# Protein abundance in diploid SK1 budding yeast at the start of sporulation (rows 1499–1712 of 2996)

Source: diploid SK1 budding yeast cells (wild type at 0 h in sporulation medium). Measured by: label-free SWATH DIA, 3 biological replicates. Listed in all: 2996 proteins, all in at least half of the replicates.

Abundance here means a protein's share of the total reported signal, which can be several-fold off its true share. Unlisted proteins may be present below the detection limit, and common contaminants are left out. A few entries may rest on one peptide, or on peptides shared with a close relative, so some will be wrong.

1499. MRPL15 (Large ribosomal subunit protein mL57) — 46 ppm
1500. CMP2 (Serine/threonine-protein phosphatase 2B catalytic subunit A2) — 46 ppm
1501. GRX7 (Monothiol glutaredoxin-7) — 46 ppm
1502. GID8 (GID complex subunit 8) — 46 ppm
1503. YJR142W (Uncharacterized protein YJR142W) — 46 ppm
1504. SLK19 (Kinetochore protein SLK19) — 46 ppm
1505. c("YDR177W — 46 ppm
1506. CDC42 (Cell division control protein 42) — 46 ppm
1507. KTR1 (Alpha-1,2 mannosyltransferase KTR1) — 46 ppm
1508. ADE8 (Phosphoribosylglycinamide formyltransferase) — 45 ppm
1509. MRP17 (Small ribosomal subunit protein bS6m) — 45 ppm
1510. EMP47 (Protein EMP47) — 45 ppm
1511. YNL108C (Uncharacterized protein YNL108C) — 45 ppm
1512. NPA3 (GPN-loop GTPase 1) — 45 ppm
1513. YPI1 (Type 1 phosphatases regulator YPI1) — 45 ppm
1514. PUS7 (Multisubstrate pseudouridine synthase 7) — 45 ppm
1515. ETT1 (Enhancer of translation termination 1) — 45 ppm
1516. ATP12 (Protein ATP12, mitochondrial) — 45 ppm
1517. REB1 (DNA-binding protein REB1) — 45 ppm
1518. COX19 (Cytochrome c oxidase assembly protein COX19) — 45 ppm
1519. STV1 (V-type proton ATPase subunit a, Golgi isoform) — 45 ppm
1520. THI6 (Thiamine biosynthetic bifunctional enzyme) — 45 ppm
1521. SRB2 (Mediator of RNA polymerase II transcription subunit 20) — 44 ppm
1522. PHO85 (Cyclin-dependent protein kinase PHO85) — 44 ppm
1523. ARG8 (Acetylornithine aminotransferase, mitochondrial) — 44 ppm
1524. TIP41 (Type 2A phosphatase activator TIP41) — 44 ppm
1525. DID4 (DOA4-independent degradation protein 4) — 44 ppm
1526. NUP116 (Nucleoporin NUP116/NSP116) — 44 ppm
1527. SVF1 (Ceramide-binding protein SVF1) — 44 ppm
1528. PUS1 (tRNA pseudouridine synthase 1) — 44 ppm
1529. SNQ2 (Protein SNQ2) — 44 ppm
1530. YEH1 (Sterol esterase 1) — 44 ppm
1531. FYV4 (Small ribosomal subunit protein mS41) — 44 ppm
1532. CMK2 (Calcium/calmodulin-dependent protein kinase II) — 44 ppm
1533. NRD1 (Protein NRD1) — 43 ppm
1534. MRPL20 (Large ribosomal subunit protein mL58) — 43 ppm
1535. GCD7 (Translation initiation factor eIF2B subunit beta) — 43 ppm
1536. CAF20 (Cap-associated protein CAF20) — 43 ppm
1537. MRPL19 (Large ribosomal subunit protein uL11m) — 43 ppm
1538. c("YDR226W — 43 ppm
1539. ARA2 (D-arabinose 1-dehydrogenase) — 43 ppm
1540. SPO73 (Sporulation-specific protein 73) — 43 ppm
1541. YGL082W (Uncharacterized protein YGL082W) — 43 ppm
1542. c("YJL200C — 43 ppm
1543. RSM10 (Small ribosomal subunit protein uS10m) — 43 ppm
1544. DPL1 (Sphingosine-1-phosphate lyase) — 43 ppm
1545. YMR321C (Putative uncharacterized protein YMR321C) — 43 ppm
1546. LSG1 (Large subunit GTPase 1) — 43 ppm
1547. SEC28 (Coatomer subunit epsilon) — 42 ppm
1548. LSM2 (LSM complex subunit LSM2) — 42 ppm
1549. MRPL22 (Large ribosomal subunit protein uL22m) — 42 ppm
1550. YJL218W (Putative acetyltransferase YJL218W) — 42 ppm
1551. GPA2 (Guanine nucleotide-binding protein alpha-2 subunit) — 42 ppm
1552. TRM1 (tRNA (guanine(26)-N(2))-dimethyltransferase, mitochondrial) — 42 ppm
1553. YCF1 (Metal resistance protein YCF1) — 42 ppm
1554. GOS1 (Golgi SNAP receptor complex member 1) — 42 ppm
1555. MET10 (Sulfite reductase [NADPH] flavoprotein component) — 42 ppm
1556. c("YHR001W — 42 ppm
1557. TMA108 (Protein TMA108) — 42 ppm
1558. c("YKL126W — 42 ppm
1559. c("YHR092C — 42 ppm
1560. HMX1 (Heme-binding protein HMX1) — 41 ppm
1561. RLP7 (Ribosome biogenesis protein RLP7) — 41 ppm
1562. ABF1 (ARS-binding factor 1) — 41 ppm
1563. SSH1 (Sec sixty-one protein homolog) — 41 ppm
1564. c("YBR249C — 41 ppm
1565. SEC7 (ADP-ribosylation factor guanine nucleotide-exchange factor SEC7) — 41 ppm
1566. SKI8 (Antiviral protein SKI8) — 41 ppm
1567. ALF1 (Tubulin-specific chaperone B) — 41 ppm
1568. HTL1 (High temperature lethal protein 1) — 41 ppm
1569. c("YER017C — 41 ppm
1570. GLG2 (Glycogenin-2) — 41 ppm
1571. TRE2 (Putative zinc metalloprotease TRE2) — 41 ppm
1572. TMA7 (Translation machinery-associated protein 7) — 41 ppm
1573. ERV29 (ER-derived vesicles protein ERV29) — 41 ppm
1574. AFG3 (Mitochondrial inner membrane m-AAA protease component YTA10) — 41 ppm
1575. c("YBR160W — 41 ppm
1576. SIP2 (SNF1 protein kinase subunit beta-2) — 41 ppm
1577. QNS1 (Glutamine-dependent NAD(+) synthetase) — 41 ppm
1578. MSD1 (Aspartate--tRNA ligase, mitochondrial) — 41 ppm
1579. ALG9 (Alpha-1,2-mannosyltransferase ALG9) — 40 ppm
1580. RFA2 (Replication factor A protein 2) — 40 ppm
1581. MIX23 (Mitochondrial intermembrane space cysteine motif-containing protein MIX23) — 40 ppm
1582. TAF9 (SAGA complex/transcription factor TFIID complex subunit TAF9) — 40 ppm
1583. SNF4 (5'-AMP-activated protein kinase subunit gamma) — 40 ppm
1584. YTA7/AAD10 (ATPase histone chaperone YTA7) — 40 ppm
1585. RTF1 (RNA polymerase-associated protein RTF1) — 40 ppm
1586. ERG12 (Mevalonate kinase) — 40 ppm
1587. FBP26 (Fructose-2,6-bisphosphatase) — 40 ppm
1588. YDL144C (Uncharacterized protein YDL144C) — 40 ppm
1589. TOH1 (Probable circularly permuted 1,3-beta-glucanase YJL171C) — 40 ppm
1590. YER010C (4-hydroxy-4-methyl-2-oxoglutarate aldolase) — 40 ppm
1591. YPT6 (GTP-binding protein YPT6) — 40 ppm
1592. KRI1 (Protein KRI1) — 40 ppm
1593. ECM14 (Inactive metallocarboxypeptidase ECM14) — 40 ppm
1594. SMY2 (Protein SMY2) — 40 ppm
1595. RPL29 (Large ribosomal subunit protein eL29) — 40 ppm
1596. MET14 (Adenylyl-sulfate kinase) — 40 ppm
1597. TDA10 (Probable ATP-dependent kinase TDA10) — 40 ppm
1598. YCR051W (Ankyrin repeat-containing protein YCR051W) — 39 ppm
1599. MRPL11 (Large ribosomal subunit protein uL10m) — 39 ppm
1600. COA3 (Cytochrome c oxidase assembly factor 3, mitochondrial) — 39 ppm
1601. IPI3 (Pre-rRNA-processing protein IPI3) — 39 ppm
1602. PFY1 (Profilin) — 39 ppm
1603. CET1 (mRNA-capping enzyme subunit beta) — 39 ppm
1604. GND2 (6-phosphogluconate dehydrogenase, decarboxylating 2) — 39 ppm
1605. MRPL17 (Large ribosomal subunit protein mL46) — 39 ppm
1606. UNDEF_SK1_4461-6314 — 39 ppm
1607. KRR1 (KRR1 small subunit processome component) — 39 ppm
1608. TSR1 (Ribosome biogenesis protein TSR1) — 39 ppm
1609. c("YGL048C — 39 ppm
1610. ATG42 (Vacuolar serine-type carboxypeptidase ATG42) — 39 ppm
1611. CKS1 (Cyclin-dependent kinases regulatory subunit) — 39 ppm
1612. YKR070W (Mitochondrial hydrolase YKR070W) — 39 ppm
1613. HOP2 (Homologous-pairing protein 2) — 38 ppm
1614. UBA4 (Adenylyltransferase and sulfurtransferase UBA4) — 38 ppm
1615. RNY1 (Ribonuclease T2-like) — 38 ppm
1616. DJP1 (DnaJ-like protein 1) — 38 ppm
1617. TOA1 (Transcription initiation factor IIA large subunit) — 38 ppm
1618. GMC2 (Grand meiotic recombination cluster protein 2) — 38 ppm
1619. YPK1 (Serine/threonine-protein kinase YPK1) — 38 ppm
1620. EFM4 (Protein-lysine N-methyltransferase EFM4) — 38 ppm
1621. PAM18 (Mitochondrial import inner membrane translocase subunit TIM14) — 38 ppm
1622. YNL115C (Uncharacterized vacuolar membrane protein YNL115C) — 38 ppm
1623. FET3 (Iron transport multicopper oxidase FET3) — 38 ppm
1624. SPO21 (Sporulation-specific protein 21) — 38 ppm
1625. TCD2 (tRNA threonylcarbamoyladenosine dehydratase 2) — 38 ppm
1626. YFH1 (Frataxin homolog, mitochondrial) — 37 ppm
1627. MXR2 (Peptide methionine sulfoxide reductase 2) — 37 ppm
1628. SPS1 (Sporulation-specific protein 1) — 37 ppm
1629. SPT4 (Transcription elongation factor SPT4) — 37 ppm
1630. c("YBR117C — 37 ppm
1631. c("YHR099W — 37 ppm
1632. PBY1 (Probable tubulin--tyrosine ligase PBY1) — 37 ppm
1633. DOA1 (Protein DOA1) — 37 ppm
1634. URE2 (Transcriptional regulator URE2) — 37 ppm
1635. MIC27 (MICOS complex subunit MIC27) — 37 ppm
1636. c("YER103W — 37 ppm
1637. STT3 (Dolichyl-diphosphooligosaccharide--protein glycosyltransferase subunit STT3) — 37 ppm
1638. GAS3 (Probable 1,3-beta-glucanosyltransferase GAS3) — 36 ppm
1639. ARC19 (Actin-related protein 2/3 complex subunit 4) — 36 ppm
1640. SNX3 (Sorting nexin-3) — 36 ppm
1641. SAE3 (Pachytene arrest protein SAE3) — 36 ppm
1642. BRO1 (Vacuolar-sorting protein BRO1) — 36 ppm
1643. c("YOR388C — 36 ppm
1644. YGR266W (Uncharacterized protein YGR266W) — 36 ppm
1645. PHO86 (Inorganic phosphate transporter PHO86) — 36 ppm
1646. LIH1 (Putative lipase LIH1) — 36 ppm
1647. PGM1 (Phosphoglucomutase 1) — 36 ppm
1648. PSR1 (Phosphatase PSR1) — 36 ppm
1649. MEX67 (mRNA export factor MEX67) — 35 ppm
1650. NOP6 (Nucleolar protein 6) — 35 ppm
1651. RPA49 (DNA-directed RNA polymerase I subunit RPA49) — 35 ppm
1652. CAF16 (CCR4-associated factor 16) — 35 ppm
1653. SIL1 (Nucleotide exchange factor SIL1) — 35 ppm
1654. YKL107W (Uncharacterized oxidoreductase YKL107W) — 35 ppm
1655. YCK2 (Casein kinase I homolog 2) — 35 ppm
1656. MRPL44 (Large ribosomal subunit protein mL53) — 35 ppm
1657. PUF6 (Pumilio homology domain family member 6) — 35 ppm
1658. TPK3 (cAMP-dependent protein kinase type 3) — 35 ppm
1659. RPB3 (DNA-directed RNA polymerase II subunit RPB3) — 34 ppm
1660. NOP13 (Nucleolar protein 13) — 34 ppm
1661. RSM18 (Small ribosomal subunit protein bS18m) — 34 ppm
1662. DRS1 (ATP-dependent RNA helicase DRS1) — 34 ppm
1663. c("YDR341C — 34 ppm
1664. SPO24 (Sporulation protein 24) — 34 ppm
1665. MSC3 (Meiotic sister-chromatid recombination protein 3) — 34 ppm
1666. PCT1 (Choline-phosphate cytidylyltransferase) — 34 ppm
1667. YGR273C (Uncharacterized protein YGR273C) — 34 ppm
1668. RAD52 (DNA repair and recombination protein RAD52) — 34 ppm
1669. YKL187C (Uncharacterized protein YKL187C) — 34 ppm
1670. c("YLR450W — 34 ppm
1671. NOP4 (Nucleolar protein 4) — 34 ppm
1672. UTP13 (U3 small nucleolar RNA-associated protein 13) — 34 ppm
1673. DBP10 (ATP-dependent RNA helicase DBP10) — 34 ppm
1674. CSR1 (Phosphatidylinositol transfer protein CSR1) — 34 ppm
1675. ENA1 (Sodium/potassium exporting P-type ATPase 1) — 34 ppm
1676. TY1A-ML1/TY1B-MR1/TY1A-MR1/… (Transposon Ty1-ML1 Gag polyprotein) — 34 ppm
1677. YKR005C (Uncharacterized protein YKR005C) — 34 ppm
1678. MGR2 (Protein MGR2) — 33 ppm
1679. PBP2 (PAB1-binding protein 2) — 33 ppm
1680. YTM1 (Ribosome biogenesis protein YTM1) — 33 ppm
1681. HMT1 (Protein arginine N-methyltransferase 1) — 33 ppm
1682. UTP4 (U3 small nucleolar RNA-associated protein 4) — 33 ppm
1683. RRP3 (ATP-dependent rRNA helicase RRP3) — 33 ppm
1684. BFR2 (Protein BFR2) — 33 ppm
1685. NSG2 (Protein NSG2) — 33 ppm
1686. c("YGL049C — 33 ppm
1687. CDC16 (Anaphase-promoting complex subunit CDC16) — 33 ppm
1688. RIB5 (Riboflavin synthase) — 33 ppm
1689. ABP140 (tRNA(Thr) (cytosine(32)-N(3))-methyltransferase) — 33 ppm
1690. MRP49 (Large ribosomal subunit protein mL61) — 33 ppm
1691. BOL2 (BolA-like protein 2) — 33 ppm
1692. COX23 (Cytochrome c oxidase-assembly factor COX23, mitochondrial) — 33 ppm
1693. EGO2 (Protein EGO2) — 33 ppm
1694. PUS4 (tRNA pseudouridine synthase 4) — 33 ppm
1695. ELF1 (Transcription elongation factor 1) — 33 ppm
1696. ELO1 (Fatty acid elongase 1) — 33 ppm
1697. YMR178W (Uncharacterized protein YMR178W) — 33 ppm
1698. CCC2 (Copper-transporting ATPase) — 33 ppm
1699. CKA1 (Casein kinase II subunit alpha) — 33 ppm
1700. YML079W (Uncharacterized protein YML079W) — 33 ppm
1701. c("YIL009W — 33 ppm
1702. SCS7 (Ceramide very long chain fatty acid hydroxylase SCS7) — 33 ppm
1703. LDS2 (Outer spore wall protein LDS2) — 32 ppm
1704. EMC2 (ER membrane protein complex subunit 2) — 32 ppm
1705. AAH1 (Adenine deaminase) — 32 ppm
1706. ECM10 (Heat shock protein SSC3, mitochondrial) — 32 ppm
1707. SNC2 (Synaptobrevin homolog 2) — 32 ppm
1708. YBL055C (Deoxyribonuclease Tat-D) — 32 ppm
1709. CDC5 (Cell cycle serine/threonine-protein kinase CDC5/MSD2) — 32 ppm
1710. RET3 (Coatomer subunit zeta) — 32 ppm
1711. YKL069W (Free methionine-R-sulfoxide reductase) — 32 ppm
1712. SDO1 (Ribosome maturation protein SDO1) — 32 ppm